GLYMA_18G036300 (phosphoribosylformylglycinamidine synthase) in Glycine max [I1MZA8]

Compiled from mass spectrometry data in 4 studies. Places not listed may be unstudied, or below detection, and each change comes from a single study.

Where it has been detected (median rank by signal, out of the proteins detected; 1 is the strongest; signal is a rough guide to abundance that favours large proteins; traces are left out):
• root | no. 730 of 5500 (1 study)
• seed | no. 1100 of 3500 (1 study)
• alternative protein food | no. 1400 of 4300 (1 study)
• leaf | no. 3000 of 7200 (1 study)